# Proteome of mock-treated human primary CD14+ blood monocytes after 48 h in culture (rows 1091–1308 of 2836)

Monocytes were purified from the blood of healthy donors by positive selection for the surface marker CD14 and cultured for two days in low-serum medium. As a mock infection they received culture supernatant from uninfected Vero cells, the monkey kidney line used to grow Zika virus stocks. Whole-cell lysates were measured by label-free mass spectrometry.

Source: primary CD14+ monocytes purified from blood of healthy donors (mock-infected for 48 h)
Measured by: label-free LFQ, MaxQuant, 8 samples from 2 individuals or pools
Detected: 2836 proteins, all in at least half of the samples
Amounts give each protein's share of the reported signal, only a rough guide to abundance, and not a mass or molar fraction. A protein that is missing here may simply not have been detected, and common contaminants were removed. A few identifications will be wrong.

RPL31 [P62899]	97 ppm
SMCHD1 [A6NHR9]	97 ppm
LRRC47 [Q8N1G4]	97 ppm
RRAGC/RRAGD [Q9HB90]	97 ppm
PACSIN2 [Q9UNF0]	96 ppm
VPS35L [Q7Z3J2]	96 ppm
TECR [Q9NZ01]	95 ppm
EIF2S2 [P20042]	95 ppm
ACAT2 [Q9BWD1]	95 ppm
NMT1 [P30419]	95 ppm
LYPLA1 [O75608]	95 ppm
CELF2 [O95319]	95 ppm
SLC27A3 [Q5K4L6]	94 ppm
RAB5B [P61020]	94 ppm
ATP6AP1 [Q15904]	94 ppm
SKAP2 [O75563]	94 ppm
ABCD3 [P28288]	94 ppm
RTN3 [O95197]	94 ppm
SCP2 [P22307]	94 ppm
RAB18 [Q9NP72]	93 ppm
SNRPA1 [P09661]	93 ppm
HUWE1 [Q7Z6Z7]	93 ppm
NRM [Q8IXM6]	92 ppm
DDT/DDTL [P30046]	92 ppm
CREG1 [O75629]	92 ppm
ABCB7 [O75027]	92 ppm
ACTL6A [O96019]	92 ppm
LYPLAL1 [Q5VWZ2]	92 ppm
ACSS1 [Q9NUB1]	92 ppm
PRKACA [P17612]	92 ppm
ATG3 [Q9NT62]	91 ppm
DERA [Q9Y315]	91 ppm
AP3B1 [O00203]	91 ppm
IDH3G [P51553]	91 ppm
ACADS [P16219]	91 ppm
GNAS [P63092]	91 ppm
TPD52L2 [O43399]	91 ppm
EIF3G [O75821]	91 ppm
MAPK3 [P27361]	91 ppm
SNX3 [O60493]	90 ppm
CRKL [P46109]	90 ppm
UPF1 [Q92900]	90 ppm
SMU1 [Q2TAY7]	90 ppm
PSPC1 [Q8WXF1]	90 ppm
SLC33A1 [O00400]	90 ppm
MYL1/MYL3 [P05976]	90 ppm
SEC13 [P55735]	89 ppm
DARS2 [Q6PI48]	89 ppm
CD180 [Q99467]	89 ppm
PAFAH1B3 [Q15102]	89 ppm
SEC23A [Q15436]	89 ppm
ABCE1 [P61221]	89 ppm
CLIC4 [Q9Y696]	88 ppm
USP14 [P54578]	88 ppm
HLA-C [P10321]	88 ppm
ARPC5 [O15511]	88 ppm
SMC3 [Q9UQE7]	88 ppm
PDCD6 [O75340]	88 ppm
GNPDA1 [P46926]	87 ppm
RAB1A [P62820]	87 ppm
DRG1 [Q9Y295]	87 ppm
RNASE3 [P12724]	87 ppm
TMED5 [Q9Y3A6]	87 ppm
ARHGAP25 [P42331]	87 ppm
CD53 [P19397]	87 ppm
ATP13A1 [Q9HD20]	87 ppm
SNRNP40 [Q96DI7]	87 ppm
HNMT [P50135]	87 ppm
TRIM21 [P19474]	86 ppm
ABHD16A [O95870]	86 ppm
NASP [P49321]	86 ppm
CCAR2 [Q8N163]	86 ppm
ETFDH [Q16134]	86 ppm
DNAJA2 [O60884]	86 ppm
PKP1 [Q13835]	86 ppm
NHERF1 [O14745]	86 ppm
CA2 [P00918]	86 ppm
RDH11 [Q8TC12]	86 ppm
RSL1D1 [O76021]	85 ppm
NAP1L1 [P55209]	85 ppm
PI4K2A [Q9BTU6]	85 ppm
BTK [Q06187]	85 ppm
INPP5D [Q92835]	85 ppm
ACP5 [P13686]	85 ppm
PAPSS1 [O43252]	85 ppm
VAC14 [Q08AM6]	84 ppm
MPEG1 [Q2M385]	84 ppm
AP1G1 [O43747]	84 ppm
IRF5 [Q13568]	83 ppm
PCYT1A [P49585]	83 ppm
AP2A2 [O94973]	83 ppm
UBA2 [Q9UBT2]	82 ppm
PRPS1/PRPS1L1 [P60891]	82 ppm
UBE2D3/UBE2D2 [P61077]	82 ppm
DDX46 [Q7L014]	82 ppm
EIF4E [P06730]	82 ppm
TXNDC12 [O95881]	82 ppm
SLC44A1 [Q8WWI5]	81 ppm
SGPL1 [O95470]	81 ppm
HMGCL [P35914]	81 ppm
CSNK2B [P67870]	81 ppm
PCYOX1L [Q8NBM8]	81 ppm
GLOD4 [Q9HC38]	81 ppm
HNRNPAB [Q99729]	81 ppm
UBR4 [Q5T4S7]	80 ppm
LILRB2 [Q8N423]	80 ppm
CYP2S1 [Q96SQ9]	80 ppm
TOLLIP [Q9H0E2]	80 ppm
HTATIP2 [Q9BUP3]	80 ppm
NUDT5 [Q9UKK9]	80 ppm
VPS16 [Q9H269]	80 ppm
TNFAIP8L2 [Q6P589]	80 ppm
SUPT16H [Q9Y5B9]	79 ppm
NDUFB4 [O95168]	79 ppm
GMPS [P49915]	79 ppm
LPCAT3 [Q6P1A2]	79 ppm
MTA2 [O94776]	79 ppm
USO1 [O60763]	79 ppm
PIP4K2A [P48426]	79 ppm
SLC11A1 [P49279]	78 ppm
ARHGEF6 [Q15052]	78 ppm
PTDSS1 [P48651]	78 ppm
PUF60 [Q9UHX1]	77 ppm
EIF2A [Q9BY44]	77 ppm
RAB35 [Q15286]	77 ppm
DYNC1LI1 [Q9Y6G9]	77 ppm
PDCD4 [Q53EL6]	77 ppm
NUBP2 [Q9Y5Y2]	77 ppm
COX6C [P09669]	77 ppm
LCP2 [Q13094]	77 ppm
ECI1 [P42126]	77 ppm
RTRAF [Q9Y224]	77 ppm
FAM120A [Q9NZB2]	76 ppm
PRPF6 [O94906]	76 ppm
EMD [P50402]	76 ppm
ATP5F1D [P30049]	76 ppm
WASHC5 [Q12768]	76 ppm
RANGAP1 [P46060]	76 ppm
DDX19A/DDX19B [Q9NUU7]	76 ppm
RPA2 [P15927]	76 ppm
XPO7 [Q9UIA9]	75 ppm
CSNK2A2 [P19784]	75 ppm
COPS6 [Q7L5N1]	75 ppm
GBP1 [P32455]	75 ppm
SOD1 [P00441]	75 ppm
LRRK2 [Q5S007]	75 ppm
SF3A1 [Q15459]	75 ppm
HLA-DPB1 [P04440]	75 ppm
RALA [P11233]	75 ppm
VPS18 [Q9P253]	75 ppm
HCFC1 [P51610]	75 ppm
MYH14 [Q7Z406]	74 ppm
UPP1 [Q16831]	74 ppm
GSDME [O60443]	74 ppm
ARMT1 [Q9H993]	74 ppm
HEBP2 [Q9Y5Z4]	74 ppm
IARS1 [P41252]	74 ppm
ABR [Q12979]	74 ppm
SMARCA5/SMARCA1 [O60264]	74 ppm
TRAM1 [Q15629]	74 ppm
NSUN2 [Q08J23]	74 ppm
PRMT5 [O14744]	74 ppm
BCAT2 [O15382]	73 ppm
NT5C2 [P49902]	73 ppm
IRAK3 [Q9Y616]	73 ppm
PLXNB2 [O15031]	73 ppm
TBL2 [Q9Y4P3]	73 ppm
APBB1IP [Q7Z5R6]	73 ppm
STK4 [Q13043]	72 ppm
COMMD3 [Q9UBI1]	72 ppm
TAPBPL [Q9BX59]	72 ppm
NUDC [Q9Y266]	72 ppm
LAMTOR1 [Q6IAA8]	72 ppm
EEF1E1 [O43324]	72 ppm
SH3KBP1 [Q96B97]	71 ppm
DOCK11 [Q5JSL3]	71 ppm
LPXN [O60711]	71 ppm
GMIP [Q9P107]	71 ppm
VRK1 [Q99986]	71 ppm
BROX [Q5VW32]	71 ppm
COPS2 [P61201]	71 ppm
LRPAP1 [P30533]	71 ppm
ARHGAP9 [Q9BRR9]	71 ppm
TMX3 [Q96JJ7]	71 ppm
ARL6IP1 [Q15041]	71 ppm
SLC25A13 [Q9UJS0]	71 ppm
RPLP1 [P05386]	71 ppm
FAH [P16930]	71 ppm
AHSA1 [O95433]	71 ppm
UAP1L1 [Q3KQV9]	71 ppm
ETF1 [P62495]	71 ppm
NFKB2 [Q00653]	70 ppm
RHOA [P61586]	70 ppm
ATP5ME [P56385]	70 ppm
LETM1 [O95202]	70 ppm
ARL1 [P40616]	70 ppm
PCYOX1 [Q9UHG3]	70 ppm
RAB5A [P20339]	70 ppm
POTEE/POTEI/POTEF/… [Q6S8J3]	70 ppm
PITPNB [P48739]	70 ppm
DNAJC5 [Q9H3Z4]	69 ppm
ACSL3 [O95573]	69 ppm
SHTN1 [A0MZ66]	69 ppm
AIP [O00170]	68 ppm
SYPL1 [Q16563]	68 ppm
DOK3 [Q7L591]	68 ppm
SLC25A12 [O75746]	68 ppm
DCTN3 [O75935]	68 ppm
PPP1CB [P62140]	67 ppm
OPA1 [O60313]	67 ppm
HBB/HBD [P68871]	67 ppm
PRPF31 [Q8WWY3]	66 ppm
LPCAT1 [Q8NF37]	66 ppm
NUP205 [Q92621]	66 ppm
AIMP1 [Q12904]	66 ppm
SARS2 [Q9NP81]	66 ppm
ACSF3 [Q4G176]	66 ppm
CNP [P09543]	66 ppm